Danio rerio pbxip1a – Uncharacterized protein pbxip1a isoform X1

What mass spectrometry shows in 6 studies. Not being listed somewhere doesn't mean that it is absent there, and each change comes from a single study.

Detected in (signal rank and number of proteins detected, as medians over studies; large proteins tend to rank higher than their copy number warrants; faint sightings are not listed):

- larval trunk	#970 of 5700 (1 study)
- atrium	#1500 of 5300 (1 study)
- ventricle	#1500 of 5000 (1 study)
- liver	#1900 of 5200 (1 study)
- larva	#2400 of 6000 (1 study)
- PAC2 cells	#2800 of 6400 (1 study)
- embryo	#3700 of 7700 (1 study)

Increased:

- zebrafish PAC2 embryonic cell line cultured cells | day 28 (late stationary phase) vs day 4 (early exponential phase) | 1.6× (n=3)